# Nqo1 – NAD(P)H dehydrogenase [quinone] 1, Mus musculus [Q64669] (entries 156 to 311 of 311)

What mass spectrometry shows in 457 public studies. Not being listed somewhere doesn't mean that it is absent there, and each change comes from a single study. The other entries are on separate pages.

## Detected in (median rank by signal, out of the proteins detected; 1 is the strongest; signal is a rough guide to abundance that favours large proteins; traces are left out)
- bone marrow-derived macrophages: rank 3400 of 6200 (6 studies, 1400 to 4200)
- retina: rank 3300 of 6100 (5 studies, 1300 to 4200)
- CD8 T cells: rank 3500 of 6700 (2 studies, 3000 to 4100)
- prefrontal cortex: rank 3100 of 5100 (3 studies, 2700 to 4100)
- liver endothelial cells: rank 2800 of 4100 (1 study)
- colon epithelium (Mus musculus with Citrobacter rodentium): rank 3500 of 6300 (1 study)
- brown adipose tissue: rank 3500 of 6100 (3 studies, 1300 to 4000)
- hypothalamus: rank 3600 of 6300 (5 studies, 1300 to 3700)
- pelvis: rank 3500 of 6100 (1 study)
- mammary xenograft tumor (Homo sapiens with Mus musculus): rank 4100 of 8100 (1 study)
- embryo head: rank 4100 of 7400 (1 study)
- femur: rank 3900 of 6200 (1 study)
- hepatoma cells: rank 4600 of 8600 (1 study)
- ovary: rank 4200 of 6900 (2 studies, 3800 to 4500)
- E0771 cells: rank 3900 of 6000 (1 study)
- spermatogonia: rank 4400 of 7300 (1 study)
- neuroblastoma tumor: rank 4700 of 8200 (2 studies, 3400 to 5900)
- mini-oocytes: rank 4000 of 6000 (1 study)
- CD4+ T cells: rank 4500 of 7100 (4 studies, 3400 to 5100)

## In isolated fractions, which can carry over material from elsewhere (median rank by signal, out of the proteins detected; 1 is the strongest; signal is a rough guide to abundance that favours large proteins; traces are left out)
- embryonic fibroblasts, cytoplasm: rank 110 of 2000 (1 study)
- C2C12 cells, cytoplasm: rank 260 of 6900 (1 study)
- small intestinal epithelial cells, cytosol: rank 300 of 4900 (1 study)
- MC38 cells, culture medium: rank 280 of 1800 (1 study)
- hepatic stellate cells, cytosol: rank 420 of 3100 (1 study)
- embryonic fibroblasts, membranes: rank 540 of 3700 (1 study)
- lung, extracellular vesicles: rank 580 of 3600 (1 study)
- heart left ventricle, soluble fraction: rank 700 of 3800 (1 study)
- bone marrow, cytoplasm: rank 1000 of 8000 (1 study)
- dermal microvascular endothelial cells, extracellular vesicles: rank 740 of 3300 (1 study)
- astrocytes, culture medium: rank 760 of 3400 (1 study)
- gastrocnemius muscle, soluble fraction: rank 1100 of 4300 (1 study)
- brain microvessels, microvascular fragments: rank 1700 of 9100 (1 study)
- mesothelial cells, cytosol: rank 1200 of 4200 (1 study)
- heart, membranes: rank 1300 of 4900 (1 study)
- bone marrow, membranes: rank 1900 of 8900 (1 study)
- small intestinal epithelial cells, membranes: rank 1700 of 6400 (1 study)
- kidney, nuclear extract: rank 2000 of 7200 (1 study)

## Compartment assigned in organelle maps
- cytosol: E14TG2a cells
- cytoplasm: liver

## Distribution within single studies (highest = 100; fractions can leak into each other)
- left ventricle 100, right ventricle 95, right atrium 25, left atrium 25
- kidney 100, liver 29, brain 29
- muscle-tendon junction 100, skeletal muscle 87, tendon 34
- cultured microglia 100, microglia 17
- cerebellum 100, hippocampus 38, cerebral cortex 32
- kidney 100, brain 42, liver 31
- stomach 100, heart 99, small intestine 48, skeletal muscle 29, down to liver 8
- sciatic nerve 100, paw skin 54, dorsal spinal cord 41, dorsal root ganglion 29
- olfactory bulb 100, cerebellum 25, septum 24, tectum 22, down to frontal cortex 12
- fractions of 4T1 cells: small extracellular vesicles 100, large extracellular vesicles 76, 2800 g pellet 42, motile vesicles 24, down to blebbisomes 18

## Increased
- low-quality vs standard-quality feeder layer, medium at 6 h [conditioned medium of lethally irradiated mouse 3T3-J2 fibroblast feeder cells]: 1.6-fold (n=3)
- low-quality vs standard-quality feeder layer, medium at 16 h [conditioned medium of lethally irradiated mouse 3T3-J2 fibroblast feeder cells]: 1.8-fold (n=3)
- urban PM0.2 (50 µg/ml, 24 h) vs vehicle [primary adult astrocyte cultures from cortex of adult C57BL/6J mice]: 1.9-fold (n=5)
- activated vs naive [primary B cells from mouse lymph nodes]: quantified only in Activated control (n=3)
- 4 weeks vs 1 week of age [brain of C57BL/6J mice]: 1.5-fold (n=9)
- Emc3 knockout vs floxed control [brown adipose tissue of mice]: 4.1-fold (n=3)
- 24 h starvation vs untreated [cultured Kras-driven mouse cancer cells (PMXS vector control line)]: 1.4-fold (n=3)
- FOXK1 overexpression vs empty vector, both activated with CD3/CD28 for 48 h [primary CD4+ T cells from mice transduced with a Foxk1 vector vs primary CD4+ T cells from mice transduced with an empty vector]: 2.1-fold (n=4)
- Dot1l knockout vs wild type [mouse CD8 T cells activated and expanded in culture for 8 days]: 1.8-fold (n=4)
- SGC-0946 vs DMSO [mouse CD8 T cells activated and expanded in culture for 8 days]: 2.1-fold (n=4)
- Atg16l1 knockout (tamoxifen) vs wild type (ethanol) [primary cortico-hippocampal neurons from Atg16l1flox:CAG-CreTmx mice cultured in vitro]: 3.1-fold (n=3)
- ZNG1 mutant vs wild type, both with Beng50 [cultured mouse cells with mutant ZNG1 vs cultured mouse cells with wild-type ZNG1]: 3.2-fold (n=4)
- Klhl13 and Dusp9 heterozygous deletion vs XX wild type [female 1.8 XX mouse embryonic stem cells]: 1.9-fold (n=6)
- Lsd1 knockout vs wild type [mouse CCE embryonic stem cells]: 1.6-fold (n=4)
- 48 h vs 0 h [mouse embryonic stem cell-derived gastruloids]: 2.7-fold (n=3)
- 72 h vs 0 h [mouse embryonic stem cell-derived gastruloids]: 1.5-fold (n=3)
- medium from Atg7 knockout adipocytes vs medium from wild type adipocytes, both on high-fat diet [medium conditioned for 24 h by gonadal white adipose tissue adipocytes from high-fat-diet-fed mice]: 2.5-fold (n=4)
- Ssbp1 knockout vs control [ultrapure mitochondria isolated from hearts of 17-week-old mice]: 2.3-fold (n=5)
- heterozygous Chchd10 mutant knock-in vs wild type [heart tissue of mice]: 3.6-fold (n=4)
- cardiac-specific Cox10 knockout vs wild type [heart of young mice]: 2.2-fold (n=5)
- Mterf4 knockout vs control [Percoll-purified mitochondria from hearts of mice]: 2.1-fold (n=4)
- 6-AN/Cys@ZIF-8 (24 h) vs untreated [mouse Hepa1-6 hepatoma cells]: 2.6-fold (n=4)
- hypoxia (10% O2) 48 h vs normoxia [mouse HL-1 cardiomyocyte cells]: 3.3-fold (n=3)
- hymeglusin vs untreated control [mouse small intestinal organoids grown in culture]: 1.8-fold (n=3)
- differentiated enterocyte-like state (Wnt inhibition with IWP-2) vs crypt-like state (Wnt stimulation with CHIR99021) [mini-gut organoids grown from mouse Lgr5+ intestinal stem cells in Matrigel]: 4.5-fold (n=3)
- differentiated (Wnt inhibition, IWP-2) vs crypt-like (Wnt stimulation, CHIR99021) [mini-gut organoids grown in Matrigel from mouse Lgr5+ intestinal stem cells]: 4.5-fold (n=3)
- Foxn1 overexpression vs GFP control, both in hypoxia [cultured mouse keratinocytes co-cultured with dermal fibroblasts]: 1.5-fold
- 30% caloric restriction vs ad libitum feeding, both with vehicle [kidney of adult male C57Bl6 mice]: 1.6-fold (n=5)
- 4 weeks vs 1 week of age [kidney of C57BL/6J mice]: 9-fold (n=10)
- Slc6a6 (TauT) knockout vs wild type [Lin-negative leukemia stem cells sorted from spleens of leukemic mice]: 1.5-fold (n=5)
- CGI-58 ASO vs control ASO, both on CDAHFD [liver of mice fed a choline-deficient, L-amino acid-defined, high-fat diet]: 2.6-fold (n=6)
- CCl4 vs olive oil control [liver of male C57BL/6 mice]: 1.6-fold (n=3)
- 4 weeks vs 1 week of age [liver of C57BL/6J mice]: 3-fold (n=10)
- hepatocyte Tsc1 knockout with RagA GTP vs wild type [livers of adult female mice after 24 h fasting]: 1.8-fold (n=4)
- advanced NASH (fibrotic) vs normal [liver of mice]: 1.5-fold (n=8)
- hepatocyte-specific Atg7 knockout vs control [cytoplasmic fraction of livers from 3-month-old C57BL/6 mice]: 27-fold
- hepatocyte Atg7 knockout with p62 S351A vs control [cytoplasmic fraction of livers from 3-month-old C57BL/6 mice]: 10-fold
- with gut microbiota vs germ-free, both fed high oleic safflower oil diet [liver of mice]: 1.5-fold (n=5)
- high-fat diet vs normal chow diet [liver of mice]: 1.9-fold (n=8)
- 32 °C vs 37 °C, both in 350 mOsm/l medium [quiescent primary lung fibroblasts from mice, grown to confluence in culture]: 1.5-fold (n=2)
- IgE and IL-33 vs untreated [cultured primary mouse mast cells]: 2.5-fold (n=4)
- IL-4 and IL-33 vs untreated [cultured primary mouse mast cells]: 1.7-fold (n=4)
- IgE, IL-4 and IL-33 vs untreated [cultured primary mouse mast cells]: 1.8-fold (n=4)
- tirapazamine-resistant subline (kept in 5 µM tirapazamine) vs parental line [mouse MH22a hepatoma cells]: 1.5-fold (n=3)
- beta-cell Vps41 knockout vs floxed control [pancreatic islets of female mice]: 3.5-fold (n=3)
- siRNA knockdown vs negative control siRNA [cultured NG2-positive pericytes from mouse skin]: 2.3-fold (n=3)
- Txnrd1 knockout vs wild type [mouse Pfa1 cells]: 11-fold (n=5)
- 14-week-old vs 4-week-old females [sciatic nerve of C57BL/6J mice]: 1.9-fold (n=3)
- old vs young [back skin of mice]: 1.4-fold (n=4)
- imiquimod with vehicle gel vs vehicle gel only [back skin of adult mice]: 1.5-fold (n=6)
- Mov10l1 conditional knockout vs littermate control [testes of adult mice]: 1.7-fold (n=5)
- NHWD870 (4 mg/kg, 3 weeks) vs untreated [testis of six-week-old male C57 mice]: 1.3-fold (n=3)
- young plasma sEV injection vs PBS injection [testis of 21-month-old male C57BL/6J mice]: 2.2-fold (n=4)

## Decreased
- smooth muscle Srf knockout vs Cre-negative control [whole aorta of Srf-floxed mice treated with tamoxifen]: 1.8-fold (n=6)
- TLR9 ligand added vs none, in wild-type B cells stimulated with anti-IgM and anti-CD40 [splenic CD23+ B cells from mice, purified and stimulated in vitro]: 1.8-fold (n=4)
- TLR9 ligand added vs none, in Rock1 knockout B cells stimulated with anti-IgM and anti-CD40 [splenic CD23+ B cells from mice, purified and stimulated in vitro]: 2.2-fold (n=4)
- Psme3 siRNA vs control luciferase siRNA [mouse C2C12 myoblast cells]: 1.7-fold (n=2)
- insulin glargine vs vehicle, in Atm knockout [cerebellum of adult mice]: 1.6-fold (n=3)
- wild-type C. rodentium-attached cells (6 dpi) vs uninfected [EpCAM+ colonic epithelial cells sorted from distal colon of C57BL/6 mice]: 3.1-fold (n=3)
- CRM12 C. rodentium-attached cells (6 dpi) vs uninfected [EpCAM+ colonic epithelial cells sorted from distal colon of C57BL/6 mice]: 2.6-fold (n=3)
- CYLD-deficient vs wild-type, day 3 of reprogramming [mouse embryonic fibroblasts and early iPSC colonies during reprogramming with Yamanaka factors]: 2.1-fold (n=3)
- CYLD-deficient vs wild-type, day 4 of reprogramming [mouse embryonic fibroblasts and early iPSC colonies during reprogramming with Yamanaka factors]: 3.8-fold (n=3)
- CLPP siRNA vs non-targeting control siRNA [mouse embryonic fibroblasts]: 1.5-fold (n=4)
- 72 h of epiblast-like cell induction vs untreated [mouse embryonic stem cells (E14TG2a) differentiated towards epiblast-like cells]: 2.1-fold (n=4)
- serum/LIF steady state vs 2iL ground state [mouse E14Tg2a embryonic stem cells]: 14-fold (n=3)
- epiblast-like stem cells (72 h) vs 2iL ground state [mouse E14Tg2a embryonic stem cells]: 2.2-fold (n=3)
- 2iL to serum/LIF for 1 day vs 2iL [mouse E14Tg2a embryonic stem cells]: 2.8-fold (n=3)
- 2iL to serum/LIF for 3 days vs 2iL [mouse E14Tg2a embryonic stem cells]: 3.2-fold (n=3)
- 2iL to serum/LIF for 7 days vs 2iL [mouse E14Tg2a embryonic stem cells]: 7.7-fold (n=3)
- wild-type LSD1 rescue vs Lsd1 knockout [mouse CCE embryonic stem cells]: 1.7-fold (n=4)
- catalytic-mutant LSD1 (A540E/K662A) rescue vs Lsd1 knockout [mouse CCE embryonic stem cells]: 1.6-fold (n=4)
- RDEB vs wild type, 3-4 weeks old [forepaws of mice]: 2-fold (n=3)
- 120 h vs 0 h [mouse embryonic stem cell-derived gastruloids]: 2.2-fold (n=3)
- wild-type Citrobacter rodentium infection vs uninfected [intestinal epithelial cells isolated from the colon of mice]: 2-fold (n=2)
- unilateral ureteral obstruction vs sham operation [kidney of adult mice]: 10-fold (n=5)
- polypharmacy vs control, old males [left ventricle of old male C57BL/6JArc mice]: 1.5-fold (n=7)
- HPRT1 DsiRNA lipid nanoparticles vs no lipid nanoparticles, wild type [liver of mice]: 2-fold (n=3)
- HPRT1 DsiRNA lipid nanoparticles vs no lipid nanoparticles, LDLR knockout [liver of mice]: 2-fold (n=3)
- high-fat diet vs normal chow diet [liver of adult male C57BL/6J mice]: 1.8-fold (n=2)
- p62 T352A knock-in vs p62 wild type, both with hepatocyte Atg7 knockout [cytoplasmic fraction of livers from 3-month-old C57BL/6 mice]: 20-fold
- treadmill exercise training vs sedentary, both on a high-fat diet [liver of mice]: 1.8-fold (n=8)
- valinomycin vs vehicle [mouse NIH-3T3 fibroblasts]: 1.7-fold (n=3)
- spared nerve injury vs sham surgery, 14 days after [sciatic nerve of 4-week-old male mice]: 1.7-fold (n=6)

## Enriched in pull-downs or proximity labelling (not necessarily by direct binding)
- probe 3ga-labelled enrichment vs no-probe control [streptavidin enrichments from pieces of mouse liver incubated with clickable probes]: 2.3-fold (n=6)

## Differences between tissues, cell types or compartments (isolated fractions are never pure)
- MoVes vs small EVs [extracellular vesicles from mouse 4T1 breast cancer cells]: 3.5-fold lower (n=3)
- MoVes vs large EVs [extracellular vesicles from mouse 4T1 breast cancer cells]: 3.7-fold lower (n=3)
- isolated brain endothelial cells vs full brain tissue [Mus musculus]: 2-fold higher (n=4)
- cerebellum vs frontal cortex [Mus musculus]: 2-fold higher (n=8)
- cTECs vs mTECs [Mus musculus]: 2.9-fold higher (n=3)
- distal vs proximal colon epithelium [Mus musculus]: 1.9-fold lower (n=4)
- BFP-positive vs reporter-negative cells [FACS-sorted cells from mouse embryonic stem cell-derived gastruloids]: 12-fold higher (n=3)
- kidney vs brain [Mus musculus]: 3.5-fold higher (n=2)
- kidney vs brain [Mus musculus]: 2.3-fold higher (n=2)
- kidney vs liver, ZT4 [Mus musculus nuclear extract]: 2.8-fold higher (n=3)
- kidney vs liver, ZT10 [Mus musculus nuclear extract]: 7.3-fold higher (n=3)
- left atrium vs left ventricle [heart tissue of mice]: 4-fold lower (n=3)
- Lgr5-high cells vs Lgr5-low cells [Mus musculus]: 2-fold lower (n=12)
- liver vs brain [Mus musculus]: 1.4-fold lower (n=2)
- lung vs kidney [Mus musculus]: quantified only in kidney (n=3)
- right atrium vs right ventricle [heart tissue of mice]: 3.7-fold lower (n=3)
- epithelial cell-enriched fraction vs whole jejunum tissue [Mus musculus]: 1.6-fold lower (n=9)
- tendon vs central muscle [soleus muscle of mice, dissected into parts]: 2.6-fold lower (n=4)
- tendon vs muscle-tendon junction [soleus muscle of mice, dissected into parts]: 3.2-fold lower (n=4)

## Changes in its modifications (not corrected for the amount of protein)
- S63 phosphorylation (Q64669): HBSS starvation (1 h) vs fed DMEM, in ULK1-re-expressing cells [ULK1/ULK2 double knockout mouse embryonic fibroblasts]: 3.5-fold higher (n=5)
- S82 phosphorylation (Q64669): HBSS starvation (1 h) vs fed DMEM, in ULK1-re-expressing cells [ULK1/ULK2 double knockout mouse embryonic fibroblasts]: 2.6-fold higher (n=5)
- S82 phosphorylation (Q64669): 450 mOsm/l medium vs 350 mOsm/l control, both at 37 °C [quiescent primary lung fibroblasts from mice, grown to confluence in culture]: 1.6-fold lower (n=2)
- S82 phosphorylation (Q64669): 32 °C vs 37 °C, both in 350 mOsm/l medium [quiescent primary lung fibroblasts from mice, grown to confluence in culture]: 3.7-fold higher (n=2)